## Csmd3, CUB and sushi domain-containing protein 3 in Mus musculus

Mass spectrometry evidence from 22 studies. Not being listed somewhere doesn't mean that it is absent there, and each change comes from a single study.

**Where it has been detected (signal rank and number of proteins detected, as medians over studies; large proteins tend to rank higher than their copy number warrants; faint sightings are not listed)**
• cortical GFP-negative cells	no. 420 of 4700 (1 study)
• striatum	no. 3400 of 7700 (2 studies, 2800 to 3900)
• hypothalamus	no. 3800 of 6000 (1 study)
• primary neurons	no. 4800 of 9200 (1 study)
• hippocampus	no. 4300 of 7300 (5 studies, 2300 to 4700)
• cerebral cortex	no. 4300 of 7200 (3 studies, 3800 to 5000)
• cortical neurons	no. 4800 of 8600 (1 study)
• brain	no. 4600 of 7400 (5 studies, 1300 to 5800)
• prefrontal cortex	no. 4400 of 6400 (1 study)
• hippocampal neurons	no. 5100 of 8000 (1 study)

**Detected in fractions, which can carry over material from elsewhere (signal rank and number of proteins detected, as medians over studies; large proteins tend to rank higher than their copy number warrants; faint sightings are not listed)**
• striatum, synaptic membranes	no. 830 of 3000 (1 study)
• hippocampus, synaptosomes	no. 2000 of 8100 (1 study)
• cerebral cortex, synaptosomes	no. 2200 of 8100 (1 study)

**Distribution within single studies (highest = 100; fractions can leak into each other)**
• brain 100
• frontal cortex 100, hippocampus 94, olfactory bulb 87, tectum 82, down to cerebellum 41

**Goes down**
• brain of C57BL/6J mice; 4 weeks vs 1 week of age: 1.5-fold (n=9)

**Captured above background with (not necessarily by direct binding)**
• biotinylated proteins captured from hippocampal CA1 pyramidal neurons of mice; PSD95 intrabody-TurboID vs control TurboID, wild-type mice, 1 month: 3.9-fold (n=4)
• biotinylated proteins captured from hippocampal CA1 pyramidal neurons of mice; PSD95 intrabody-TurboID vs control TurboID, AppNL-G-F mice, 1 month: 3-fold (n=4)
• biotinylated proteins captured from hippocampal CA1 pyramidal neurons of mice; PSD95 intrabody-TurboID vs control TurboID, wild-type mice, 6 months: 3.6-fold (n=4)
• biotinylated proteins captured from hippocampal CA1 pyramidal neurons of mice; PSD95 intrabody-TurboID vs control TurboID, AppNL-G-F mice, 6 months: 3.4-fold (n=4); this study has 2 more such comparisons

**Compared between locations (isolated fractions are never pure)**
• Mus musculus; cerebellum vs frontal cortex: 2.5-fold lower (n=8)
• Mus musculus; GFP-positive interneurons vs GFP-negative cells, both sham: 1.8-fold higher (n=6)